PRDX6 – Peroxiredoxin-6, Equus caballus

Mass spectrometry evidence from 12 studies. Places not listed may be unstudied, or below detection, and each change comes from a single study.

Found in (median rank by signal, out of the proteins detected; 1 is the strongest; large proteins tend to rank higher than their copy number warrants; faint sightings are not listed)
  right atrium: #30 of 3900 (2 studies, 26 to 33)
  right ventricle: #46 of 4600 (1 study)
  left ventricle: #44 of 3600 (2 studies, 37 to 51)
  left atrium: #47 of 3100 (3 studies, 33 to 49)
  articular cartilage: #52 of 3000 (1 study)
  myofibroblasts: #59 of 3200 (1 study)
  common digital extensor tendon: #120 of 3800 (1 study)
  superficial digital flexor tendon: #140 of 4600 (1 study)
  deep digital flexor tendon: #150 of 3900 (1 study)
  endometrium: #130 of 2000 (1 study)
  sperm: #63 of 190 (2 studies, 48 to 78)
  seminal plasma: #140 of 550 (1 study)
  yolk sac fluid: #170 of 660 (1 study)
  dental pulp: #240 of 880 (1 study)